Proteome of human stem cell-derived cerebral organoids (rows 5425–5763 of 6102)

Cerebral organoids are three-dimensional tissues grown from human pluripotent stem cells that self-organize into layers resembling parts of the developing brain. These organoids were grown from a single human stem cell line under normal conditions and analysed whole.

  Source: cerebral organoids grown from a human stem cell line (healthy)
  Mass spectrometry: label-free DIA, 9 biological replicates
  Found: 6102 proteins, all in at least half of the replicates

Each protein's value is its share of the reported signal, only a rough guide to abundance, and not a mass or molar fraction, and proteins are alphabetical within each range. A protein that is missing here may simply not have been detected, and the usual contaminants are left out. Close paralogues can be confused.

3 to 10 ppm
  APPL2 (DCC-interacting protein 13-beta)
  C19orf47 (Uncharacterized protein C19orf47)
  CBFA2T2 (Protein CBFA2T2)
  CHP1 (Calcineurin B homologous protein 1)
  CLCN6 (H(+)/Cl(-) exchange transporter 6)
  CLMN (Calmin)
  CWC25 (Pre-mRNA-splicing factor CWC25 homolog)
  DYNLT3 (Dynein light chain Tctex-type 3)
  KDM1B (Lysine-specific histone demethylase 2)
  MAD1L1 (Mitotic spindle assembly checkpoint protein MAD1)
  NDUFS6 (NADH dehydrogenase [ubiquinone] iron-sulfur protein 6, mitochondrial)
  PAPSS2 (Bifunctional 3'-phosphoadenosine 5'-phosphosulfate synthase 2)
  PGPEP1 (Pyroglutamyl-peptidase 1)
  PGS1 (CDP-diacylglycerol--glycerol-3-phosphate 3-phosphatidyltransferase, mitochondrial)
  PINX1 (PIN2/TERF1-interacting telomerase inhibitor 1)
  PUM2 (Pumilio homolog 2)
  RNASE4 (Ribonuclease 4)
  RWDD4 (RWD domain-containing protein 4)
  SBF2 (Myotubularin-related protein 13)
  SCAMP2 (Secretory carrier-associated membrane protein 2)
  SEC61A1 (Protein transport protein Sec61 subunit alpha isoform 1)
  SLC35A4 (SLC35A4 upstream open reading frame protein)
  TAF1 (Transcription initiation factor TFIID subunit 1)
  TLE4 (Transducin-like enhancer protein 4)

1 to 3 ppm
  ABHD16A (Phosphatidylserine lipase ABHD16A)
  ABHD5 (1-acylglycerol-3-phosphate O-acyltransferase ABHD5)
  ABL2 (Tyrosine-protein kinase ABL2)
  ACAN (Aggrecan core protein)
  ACBD5 (Acyl-CoA-binding domain-containing protein 5)
  ACTR8 (Actin-related protein 8)
  ADA2 (Adenosine deaminase 2)
  ADAM23 (Disintegrin and metalloproteinase domain-containing protein 23)
  AKAP9 (A-kinase anchor protein 9)
  AKT1 (RAC-alpha serine/threonine-protein kinase)
  ANAPC5 (Anaphase-promoting complex subunit 5)
  ANGEL2 (Protein angel homolog 2)
  ANOS1 (Anosmin-1)
  ARHGEF6 (Rho guanine nucleotide exchange factor 6)
  ARID2 (AT-rich interactive domain-containing protein 2)
  ARID4A (AT-rich interactive domain-containing protein 4A)
  ARL4C (ADP-ribosylation factor-like protein 4C)
  ARMC10 (Armadillo repeat-containing protein 10)
  ARNT2 (Aryl hydrocarbon receptor nuclear translocator 2)
  ASCC3 (Activating signal cointegrator 1 complex subunit 3)
  ATP2C1 (Calcium-transporting ATPase type 2C member 1)
  ATP7B (Copper-transporting ATPase 2)
  ATXN7L3B (Ataxin-7-like protein 3B)
  AUTS2 (Autism susceptibility gene 2 protein)
  BDH1 (D-beta-hydroxybutyrate dehydrogenase, mitochondrial)
  BIN3 (Bridging integrator 3)
  BLOC1S1 (Biogenesis of lysosome-related organelles complex 1 subunit 1)
  BMP2K (BMP-2-inducible protein kinase)
  BOLA1 (BolA-like protein 1)
  BORCS5 (BLOC-1-related complex subunit 5)
  BRD7 (Bromodomain-containing protein 7)
  BST2 (Bone marrow stromal antigen 2)
  BTN2A1 (Butyrophilin subfamily 2 member A1)
  C1orf50 (Uncharacterized protein C1orf50)
  C1QL1 (C1q-related factor)
  CA9 (Carbonic anhydrase 9)
  CACNA2D3 (Voltage-dependent calcium channel subunit alpha-2/delta-3)
  CACNB1 (Voltage-dependent L-type calcium channel subunit beta-1)
  CACNB3 (Voltage-dependent L-type calcium channel subunit beta-3)
  CARMIL1 (F-actin-uncapping protein LRRC16A)
  CASTOR1 (Cytosolic arginine sensor for mTORC1 subunit 1)
  CCDC136 (Coiled-coil domain-containing protein 136)
  CCDC184 (Coiled-coil domain-containing protein 184)
  CCP110 (Centriolar coiled-coil protein of 110 kDa)
  CDK12 (Cyclin-dependent kinase 12)
  CDK2 (Cyclin-dependent kinase 2)
  CDK6 (Cyclin-dependent kinase 6)
  CEP250 (Centrosome-associated protein CEP250)
  CERT1 (Ceramide transfer protein)
  CFAP46 (Cilia- and flagella-associated protein 46)
  CHAT (Choline O-acetyltransferase)
  CLCC1 (Chloride channel CLIC-like protein 1)
  CLCN3 (H(+)/Cl(-) exchange transporter 3)
  CLP1 (Polyribonucleotide 5'-hydroxyl-kinase Clp1)
  CLVS2 (Clavesin-2)
  CNOT7 (CCR4-NOT transcription complex subunit 7)
  CNTN6 (Contactin-6)
  CNTNAP3B/CNTNAP3 (Contactin-associated protein-like 3B)
  COMMD6 (COMM domain-containing protein 6)
  CPAMD8 (C3 and PZP-like alpha-2-macroglobulin domain-containing protein 8)
  CPEB4 (Cytoplasmic polyadenylation element-binding protein 4)
  CPNE7 (Copine-7)
  CPSF4 (Cleavage and polyadenylation specificity factor subunit 4)
  CTSV (Cathepsin L2)
  CTU2 (Cytoplasmic tRNA 2-thiolation protein 2)
  CUSTOS (Protein CUSTOS)
  DENND10P1/DENND10 (Putative DENN domain-containing protein 10 B)
  DEPDC5 (GATOR1 complex protein DEPDC5)
  DIAPH1 (Protein diaphanous homolog 1)
  DIP2A (Disco-interacting protein 2 homolog A)
  DMAP1 (DNA methyltransferase 1-associated protein 1)
  DPH5 (Diphthine methyl ester synthase)
  DPY19L1 (Protein C-mannosyl-transferase DPY19L1)
  DRG2 (Developmentally-regulated GTP-binding protein 2)
  DUS3L (tRNA-dihydrouridine(47) synthase [NAD(P)(+)]-like)
  DUSP23 (Dual specificity protein phosphatase 23)
  DVL2 (Segment polarity protein dishevelled homolog DVL-2)
  EARS2 (Nondiscriminating glutamyl-tRNA synthetase EARS2, mitochondrial)
  ECM2 (Extracellular matrix protein 2)
  EEFSEC (Selenocysteine-specific elongation factor)
  EEPD1 (Endonuclease/exonuclease/phosphatase family domain-containing protein 1)
  EFL1 (Elongation factor-like GTPase 1)
  EFNB2 (Ephrin-B2)
  ELF1 (ETS-related transcription factor Elf-1)
  EPB41L5 (Band 4.1-like protein 5)
  ERCC8 (DNA excision repair protein ERCC-8)
  ERG28 (Ergosterol biosynthetic protein 28 homolog)
  EXOC8 (Exocyst complex component 8)
  FBXL17 (F-box/LRR-repeat protein 17)
  FBXO6 (F-box only protein 6)
  FBXW11 (F-box/WD repeat-containing protein 11)
  FGD4 (FYVE, RhoGEF and PH domain-containing protein 4)
  FOXJ3 (Forkhead box protein J3)
  FOXO3B (Forkhead box protein O3B)
  FRAS1 (Extracellular matrix organizing protein FRAS1)
  GABRA3 (Gamma-aminobutyric acid receptor subunit alpha-3)
  GALNT11 (Polypeptide N-acetylgalactosaminyltransferase 11)
  GBF1 (Golgi-specific brefeldin A-resistance guanine nucleotide exchange factor 1)
  GEMIN6 (Gem-associated protein 6)
  GET4 (Golgi to ER traffic protein 4 homolog)
  GGCX (Vitamin K-dependent gamma-carboxylase)
  GIGYF1 (GRB10-interacting GYF protein 1)
  GLMP (Glycosylated lysosomal membrane protein)
  GOLIM4 (Golgi integral membrane protein 4)
  GPCPD1 (Glycerophosphocholine phosphodiesterase GPCPD1)
  GPN1 (GPN-loop GTPase 1)
  GPR107 (Protein GPR107)
  GPX3 (Glutathione peroxidase 3)
  GRN (Progranulin)
  H1-6 (Histone H1t)
  HLA-B (HLA class I histocompatibility antigen, B alpha chain)
  HOOK1 (Protein Hook homolog 1)
  HYPK (Huntingtin-interacting protein K)
  ILK (Scaffold protein ILK)
  INPP5K (Inositol polyphosphate 5-phosphatase K)
  INTS14 (Integrator complex subunit 14)
  IQCE (IQ domain-containing protein E)
  ITFG1 (T-cell immunomodulatory protein)
  ITSN2 (Intersectin-2)
  JAK1 (Tyrosine-protein kinase JAK1)
  JMY (Junction-mediating and -regulatory protein)
  JPH2 (Junctophilin-2)
  KIF13A (Kinesin-like protein KIF13A)
  KIF1B (Kinesin-like protein KIF1B)
  KIF23 (Kinesin-like protein KIF23)
  KLF12 (Krueppel-like factor 12)
  KLHL22 (Kelch-like protein 22)
  KMT2C (Histone-lysine N-methyltransferase 2C)
  KPNA1 (Importin subunit alpha-5)
  LIN54 (Protein lin-54 homolog)
  LIN7B (Protein lin-7 homolog B)
  LIPT2 (Octanoyl-[acyl-carrier-protein]:protein N-octanoyltransferase LIPT2, mitochondrial)
  LLGL2 (LLGL scribble cell polarity complex component 2)
  LMBRD1 (Lysosomal cobalamin transport escort protein LMBD1)
  LPL (Lipoprotein lipase)
  LRBA (Lipopolysaccharide-responsive and beige-like anchor protein)
  LRP2 (Low-density lipoprotein receptor-related protein 2)
  LRP8 (Low-density lipoprotein receptor-related protein 8)
  LYRM9 (LYR motif-containing protein 9)
  MADD (MAP kinase-activating death domain protein)
  MAP2K4 (Dual specificity mitogen-activated protein kinase kinase 4)
  MAST4 (Microtubule-associated serine/threonine-protein kinase 4)
  MBD3 (Methyl-CpG-binding domain protein 3)
  MBTD1 (MBT domain-containing protein 1)
  MDGA1 (MAM domain-containing glycosylphosphatidylinositol anchor protein 1)
  MDGA2 (MAM domain-containing glycosylphosphatidylinositol anchor protein 2)
  MECOM/PRDM16 (Histone-lysine N-methyltransferase MECOM)
  MED20 (Mediator of RNA polymerase II transcription subunit 20)
  MED22 (Mediator of RNA polymerase II transcription subunit 22)
  MED29 (Mediator of RNA polymerase II transcription subunit 29)
  MED30 (Mediator of RNA polymerase II transcription subunit 30)
  METRN (Meteorin)
  MICAL2/MICAL3 ([F-actin]-monooxygenase MICAL2)
  MICU1 (Calcium uptake protein 1, mitochondrial)
  MIPEP (Mitochondrial intermediate peptidase)
  MKNK1 (MAP kinase-interacting serine/threonine-protein kinase 1)
  MKRN3 (E3 ubiquitin-protein ligase makorin-3)
  MLLT1 (Protein ENL)
  MOXD1 (DBH-like monooxygenase protein 1)
  MPHOSPH6 (M-phase phosphoprotein 6)
  MPP1 (55 kDa erythrocyte membrane protein)
  MPZL1 (Myelin protein zero-like protein 1)
  MRPL51 (Large ribosomal subunit protein mL51)
  MRPS12 (Small ribosomal subunit protein uS12m)
  MTOR (Serine/threonine-protein kinase mTOR)
  MYO1F/MYO1E (Unconventional myosin-If)
  NABP2 (SOSS complex subunit B1)
  NAF1 (H/ACA ribonucleoprotein complex non-core subunit NAF1)
  NANP (N-acylneuraminate-9-phosphatase)
  NCAPG (Condensin complex subunit 3)
  NCKAP5L (Nck-associated protein 5-like)
  NCLN (BOS complex subunit NCLN)
  NCOA2 (Nuclear receptor coactivator 2)
  NDUFA10 (NADH dehydrogenase [ubiquinone] 1 alpha subcomplex subunit 10, mitochondrial)
  NDUFA9 (NADH dehydrogenase [ubiquinone] 1 alpha subcomplex subunit 9, mitochondrial)
  NDUFAF4 (NADH dehydrogenase [ubiquinone] 1 alpha subcomplex assembly factor 4)
  NEK7 (Serine/threonine-protein kinase Nek7)
  NFXL1 (NF-X1-type zinc finger protein NFXL1)
  NIBAN1 (Protein Niban 1)
  NISCH (Nischarin)
  NLRC3 (NLR family CARD domain-containing protein 3)
  NOPCHAP1 (NOP protein chaperone 1)
  NRBF2 (Nuclear receptor-binding factor 2)
  NSUN5 (28S rRNA (cytosine-C(5))-methyltransferase)
  OSBPL8 (Oxysterol-binding protein-related protein 8)
  OTUD7B (OTU domain-containing protein 7B)
  P2RX4 (P2X purinoceptor 4)
  PCDH19 (Protocadherin-19)
  PCDHB5/PCDHB2/PCDHB11 (Protocadherin beta-5)
  PCDHGA3 (Protocadherin gamma-A3)
  PCSK2 (Neuroendocrine convertase 2)
  PDCD11 (Protein RRP5 homolog)
  PDE1C (Dual specificity calcium/calmodulin-dependent 3',5'-cyclic nucleotide phosphodiesterase 1C)
  PDPK1 (3-phosphoinositide-dependent protein kinase 1)
  PDZD8 (PDZ domain-containing protein 8)
  PEAK1 (Inactive tyrosine-protein kinase PEAK1)
  PELI2 (E3 ubiquitin-protein ligase pellino homolog 2)
  PELO (Protein pelota homolog)
  PGBD5 (PiggyBac transposable element-derived protein 5)
  PI4KA (Phosphatidylinositol 4-kinase alpha)
  PIGT (GPI-anchor transamidase component PIGT)
  PIKFYVE (1-phosphatidylinositol 3-phosphate 5-kinase)
  PIP4P1 (Type 1 phosphatidylinositol 4,5-bisphosphate 4-phosphatase)
  PKN1 (Serine/threonine-protein kinase N1)
  PLPP3 (Phospholipid phosphatase 3)
  POLL (DNA polymerase lambda)
  POMGNT2 (Protein O-linked-mannose beta-1,4-N-acetylglucosaminyltransferase 2)
  PPP2R5A (Serine/threonine-protein phosphatase 2A 56 kDa regulatory subunit alpha isoform)
  PPP2R5B (Serine/threonine-protein phosphatase 2A 56 kDa regulatory subunit beta isoform)
  PPP4R1 (Serine/threonine-protein phosphatase 4 regulatory subunit 1)
  PRDM2 (PR domain zinc finger protein 2)
  PRDM8 (PR domain zinc finger protein 8)
  PRICKLE2 (Prickle-like protein 2)
  PRODH (Proline dehydrogenase 1, mitochondrial)
  PRPF18 (Pre-mRNA-splicing factor 18)
  PRSS23 (Serine protease 23)
  PSMG4 (Proteasome assembly chaperone 4)
  PTPMT1 (Phosphatidylglycerophosphatase and protein-tyrosine phosphatase 1)
  PTPN1 (Tyrosine-protein phosphatase non-receptor type 1)
  R3HDM1 (R3H domain-containing protein 1)
  RAB38 (Ras-related protein Rab-38)
  RAB3GAP1 (Rab3 GTPase-activating protein catalytic subunit)
  RAD9A (Cell cycle checkpoint control protein RAD9A)
  RAP1A (Ras-related protein Rap-1A)
  RBM19 (Probable RNA-binding protein 19)
  RBMS1 (RNA-binding motif, single-stranded-interacting protein 1)
  RER1 (Protein RER1)
  RETREG2 (Reticulophagy regulator 2)
  RFC1 (Replication factor C subunit 1)
  RFX1 (MHC class II regulatory factor RFX1)
  RIMS4 (Regulating synaptic membrane exocytosis protein 4)
  RLIG1 (RNA ligase 1)
  RNF123 (E3 ubiquitin-protein ligase RNF123)
  RSL24D1 (Probable ribosome biogenesis protein RLP24)
  RSPO2 (R-spondin-2)
  SAMD4A (Protein Smaug homolog 1)
  SAMM50 (Sorting and assembly machinery component 50 homolog)
  SEMA3A (Semaphorin-3A)
  SETD1A (Histone-lysine N-methyltransferase SETD1A)
  SH3BP5 (SH3 domain-binding protein 5)
  SIPA1L1 (Signal-induced proliferation-associated 1-like protein 1)
  SIX5 (Homeobox protein SIX5)
  SLC12A4 (Solute carrier family 12 member 4)
  SLC16A2 (Monocarboxylate transporter 8)
  SLC20A2 (Sodium-dependent phosphate transporter 2)
  SLC27A1 (Long-chain fatty acid transport protein 1)
  SLC39A6 (Zinc transporter ZIP6)
  SLC4A10 (Sodium-driven chloride bicarbonate exchanger)
  SLC4A8 (Electroneutral sodium bicarbonate exchanger 1)
  SLC8A2 (Sodium/calcium exchanger 2)
  SLC9A6 (Sodium/hydrogen exchanger 6)
  SLMAP (Sarcolemmal membrane-associated protein)
  SNX17 (Sorting nexin-17)
  SNX9 (Sorting nexin-9)
  SORL1 (Sortilin-related receptor)
  SOX8 (Transcription factor SOX-8)
  SP2 (Transcription factor Sp2)
  SP3 (Transcription factor Sp3)
  SPOUT1 (28S rRNA (uridine-N(3))-methyltransferase)
  STK32C (Serine/threonine-protein kinase 32C)
  STX16 (Syntaxin-16)
  STX18 (Syntaxin-18)
  STX5 (Syntaxin-5)
  STX6 (Syntaxin-6)
  STXBP4 (Syntaxin-binding protein 4)
  SUFU (Suppressor of fused homolog)
  SUPV3L1 (ATP-dependent RNA helicase SUPV3L1, mitochondrial)
  SYT6 (Synaptotagmin-6)
  TBC1D10B (TBC1 domain family member 10B)
  TECR (Very-long-chain enoyl-CoA reductase)
  THBS4 (Thrombospondin-4)
  THOC1 (THO complex subunit 1)
  TIMM50 (Mitochondrial import inner membrane translocase subunit TIM50)
  TMA7 (Translation machinery-associated protein 7)
  TMED2 (Transmembrane emp24 domain-containing protein 2)
  TOR1B (Torsin-1B)
  TOR2A (Torsin-2A)
  TRAF7 (E3 ubiquitin-protein ligase TRAF7)
  TRIM11 (E3 ubiquitin-protein ligase TRIM11)
  TRIM24 (Transcription intermediary factor 1-alpha)
  TRIM33 (E3 ubiquitin-protein ligase TRIM33)
  TRIP12 (E3 ubiquitin-protein ligase TRIP12)
  TRUB1 (Pseudouridylate synthase TRUB1)
  TSC1 (Hamartin)
  TSPYL1 (Testis-specific Y-encoded-like protein 1)
  TTC28 (Tetratricopeptide repeat protein 28)
  TUBGCP3 (Gamma-tubulin complex component 3)
  TYMS (Thymidylate synthase)
  UBASH3B (Ubiquitin-associated and SH3 domain-containing protein B)
  UBE2D2 (Ubiquitin-conjugating enzyme E2 D2)
  UBE2E3/UBE2E2 (Ubiquitin-conjugating enzyme E2 E3)
  UBXN10 (UBX domain-containing protein 10)
  UHRF1 (E3 ubiquitin-protein ligase UHRF1)
  USP24 (Ubiquitin carboxyl-terminal hydrolase 24)
  UTP4 (U3 small nucleolar RNA-associated protein 4 homolog)
  VIL1 (Villin-1)
  VPS8 (Vacuolar protein sorting-associated protein 8 homolog)
  VRK1 (Serine/threonine-protein kinase VRK1)
  WASHC4 (WASH complex subunit 4)
  WDR7 (WD repeat-containing protein 7)
  WHRN (Whirlin)
  WRNIP1 (ATPase WRNIP1)
  XKR4 (XK-related protein 4)
  XYLT2 (Xylosyltransferase 2)
  YARS2 (Tyrosine--tRNA ligase, mitochondrial)
  YPEL5 (Protein yippee-like 5)
  ZBTB21 (Zinc finger and BTB domain-containing protein 21)
  ZBTB47 (Zinc finger and BTB domain-containing protein 47)
  ZC3H7A (Zinc finger CCCH domain-containing protein 7A)
  ZC4H2 (Zinc finger C4H2 domain-containing protein)
  ZKSCAN1 (Zinc finger protein with KRAB and SCAN domains 1)
  ZMYM3 (Zinc finger MYM-type protein 3)
  ZMYND11 (Zinc finger MYND domain-containing protein 11)
  ZNF48 (Zinc finger protein 48)
  ZNG1A (Zinc-regulated GTPase metalloprotein activator 1A)